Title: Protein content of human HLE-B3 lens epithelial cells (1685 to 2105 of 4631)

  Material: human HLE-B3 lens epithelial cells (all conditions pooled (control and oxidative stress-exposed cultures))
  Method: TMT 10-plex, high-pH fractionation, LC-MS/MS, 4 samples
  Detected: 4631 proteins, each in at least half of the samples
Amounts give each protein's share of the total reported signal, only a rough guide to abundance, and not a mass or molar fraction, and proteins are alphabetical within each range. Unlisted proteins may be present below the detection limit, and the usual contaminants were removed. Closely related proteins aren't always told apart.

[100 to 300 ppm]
  ABR
  ACAA2
  ACBD3
  ACSL1
  ACTR10
  AKAP8L
  ALG2
  APPL1
  ARIH1
  ARL6IP4
  ARL8B
  ATP5IF1
  ATP6V0A1
  BCCIP
  BOP1
  CAB39
  CASP6
  CBS
  CCNB2
  CDH13
  CENPE
  CHD8
  CHMP1B
  CHMP4A
  CHMP4B
  CHTOP
  CIP2A
  CLIC1
  CMAS
  CMPK1
  CNOT2
  COL5A2
  COPS7A
  CPOX
  CPSF3
  CREB1
  CREBBP
  CRLF3
  CSK
  CSRP2
  CSTF3
  DAG1
  DCAF7
  DDX27
  DDX39B
  DHX29
  DIS3L2
  DKC1
  DLAT
  DLG1
  DNAJC17
  DNAJC19
  DRAP1
  DRG2
  DSP
  DYNLL1
  EIF2AK2
  EIF2B2
  EIF2B3
  ELAC2
  EMC1
  ENAH
  ENSA
  ERAP2
  EXOSC9
  FZD2
  GATAD2B
  GBE1
  GLYR1
  GNL2
  GOLGA2
  GRIPAP1
  GSN
  GYS1
  HOOK3
  HSPA14
  INTS3
  INTS6
  IPO4
  ITGA6
  KDM1A
  KIF20A
  KIF3B
  LARP4B
  LBR
  LLPH
  LNPEP
  MARCKSL1
  MBNL1
  MDC1
  MFAP1
  MOB1A/MOB1B
  MRPL1
  MRPS23
  MYCBP2
  MYO5A
  MYO9B
  NAE1
  NCOA5
  NCSTN
  NECAP2
  NEK9
  NF1
  NIT2
  NOP14
  NSDHL
  NSRP1
  NUMB
  OCIAD2
  ORC3
  OS9
  OTULIN
  OXA1L
  PABPN1
  PALS2
  PAM16
  PCCA
  PDCD4
  PEBP1
  PGAM5
  PIN4
  PIPSL
  PKN2
  PMPCA
  PNO1
  PODXL
  POLR1A
  PPIP5K2
  PPP1CB
  PPP1R7
  PRC1
  PRKAR2A
  PRPF38B
  PRPS1
  PSMB3
  PTGES2
  PUM3
  RAB23
  RANBP3
  RB1
  RCN1
  RFTN1
  RIPK2
  RNASEH2A
  RO60
  RRM2
  RRP1
  RRP12
  RRP15
  RTN1
  RUFY1
  SBNO1
  SCAF4
  SDF2
  SEC23B
  SEC24B
  SEC61B
  SEH1L
  SLC43A3
  SLC4A1AP
  SMARCD2
  SQSTM1
  SRM
  STK10
  STRN3
  SUGP2
  SUZ12
  SYNE2
  TBRG4
  TMCO1
  TMEM43
  TPMT
  TSG101
  UBE2V2/UBE2V1
  UNG
  USP8
  VPS13C
  WDR18
  WDR26
  XAB2
  ZDHHC5
  ZMAT2
  ZMYND8

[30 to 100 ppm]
  AAMP
  AARS2
  ABHD16A
  ABI1
  AGPS
  AKAP8
  AKAP9
  ANAPC5
  ARF6
  ARHGAP5
  ARHGEF18
  ARL6IP1
  ATAD3B
  ATM
  ATP5MK
  ATXN10
  BCAT2
  BLM
  BNIP1
  BRIX1
  C11orf98
  CCDC124
  CCDC137
  CCDC86
  CDCA8
  CDK5RAP3
  CGGBP1
  CHCHD2/CHCHD2P9
  CHID1
  CHLSN
  CHMP1A
  CHMP3
  CNTNAP1
  COG4
  COPS7B
  CRK
  CRNKL1
  CSTF1
  CWC15
  CWC25
  CWC27
  DAP3
  DCPS
  DCTD
  DDX54
  DHX16
  DLST
  DNAAF10
  DOCK10
  DRG1
  DUSP12
  EFHD2
  EIF2AK4
  EMG1
  EP400
  EPS15L1
  ERBB2
  ERP29
  ETFDH
  EXOC1
  EXOC3
  EXOC8
  F11R
  FAM50A
  FMR1
  GALNT7
  GARNL3
  GATD3
  GCC2
  GMPPA
  GNA13
  GNB2
  GRN
  GTF3C5
  HACD2
  HACL1
  HDAC1
  HEXB
  HMMR
  HSPBP1
  HUWE1
  INTS13
  INTS2
  INTS4
  INTS9
  IQGAP3
  IREB2
  IRF3
  ISOC1
  KANK2
  KLC2
  KMT2A
  KPNA4
  KPNA6
  LOXL2
  LPP
  LRBA
  LRRC40
  MAD2L1
  MAFF
  MAP1A
  MARK2
  MBOAT7
  ME1
  MED12
  MED6
  MGST3
  MOB4
  MRPL19
  MRPL38
  MRPL45
  MRPS28
  MRPS30
  MRPS9
  MTPAP
  NAP1L4
  NDUFA12
  NDUFA7
  NDUFC2
  NDUFS2
  NEDD1
  NF2
  NFIC
  NIPSNAP1
  NKTR
  NOSIP
  NUDT3
  NUP88
  OTUD4
  PARK7
  PARP14
  PCBP1
  PCNP
  PEPD
  PGRMC1
  PHF3
  PLEKHO2
  PLS1
  PMPCB
  POFUT1
  POGZ
  POLD2
  POLDIP2
  POLR1G
  PPOX
  PPP1R8
  PPP4R2
  PRDX3
  PRKAA1
  PRKCA
  PSMB2
  PSMB8
  PTCD3
  PUS1
  PYCR1
  PYCR2
  QKI
  QNG1
  QRICH1
  RAB3GAP1
  RABGAP1
  RAD21
  RAF1
  RAVER1
  RDH14
  REXO4
  RFC2
  RIPOR1
  RNASEH2B
  RPRD1B
  RRP9
  S100A10
  SACS
  SAFB
  SCAF11
  SCYL2
  SEC13
  SEC61A1
  SH2D4A
  SHC1
  SMAD4
  SMARCA2
  SMC5
  SMC6
  SMN1
  SNRPE
  SNX9
  SPC25
  SRPRB
  SRSF7
  STAG1
  STRBP
  SUMF1
  TAOK3
  TARS2
  TBC1D15
  TDRD7
  TM9SF2
  TMEM30A
  TMSB10
  TMX3
  TOPBP1
  TPM2
  TPT1
  TRIM33
  TRIOBP
  TUBB2A
  TUBB8
  UBA5
  UBE2E3/UBE2E2
  UBE2H
  UBE2N/UBE2NL
  UBE3A
  UCHL1
  UPF2
  UROD
  USP13
  USP47
  USP9X
  VAC14
  VAMP3/VAMP2
  VPS13A
  VPS29
  VWA8
  WAC
  WASF2
  WASHC5
  WDR12
  WDR43
  WDR48
  WDR70
  WDR82
  WTAP
  XRCC1
  XRN1
  YTHDC1
  ZNF512
  ZW10